## BMP 34:1

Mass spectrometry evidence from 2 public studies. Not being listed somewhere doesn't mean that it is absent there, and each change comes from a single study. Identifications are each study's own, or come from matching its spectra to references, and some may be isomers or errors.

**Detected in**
  BT-549 cells (Homo sapiens)	1 study
  entorhinal cortex (Mus musculus)	1 study
  primary visual cortex (Mus musculus)	1 study
  cortical neurons (Mus musculus)	1 study

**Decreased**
  ACSL1 siRNA vs non-targeting siRNA, both with vehicle, in human BT-549 breast cancer cells: 2.2x (n=3)